## Os03g0300400 (Os03g0300400 protein) in Oryza sativa [Q0DSL7]

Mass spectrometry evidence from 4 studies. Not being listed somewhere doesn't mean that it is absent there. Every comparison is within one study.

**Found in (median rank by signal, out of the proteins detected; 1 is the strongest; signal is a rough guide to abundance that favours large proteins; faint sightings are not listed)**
- seedling: no. 350 of 4200 (1 study)
- seed: no. 430 of 6000 (1 study)
- leaf: no. 1100 of 7800 (3 studies, 150 to 2700)

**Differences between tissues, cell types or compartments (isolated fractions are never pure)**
- seed vs leaf — Oryza sativa — 1.8-fold lower (n=3)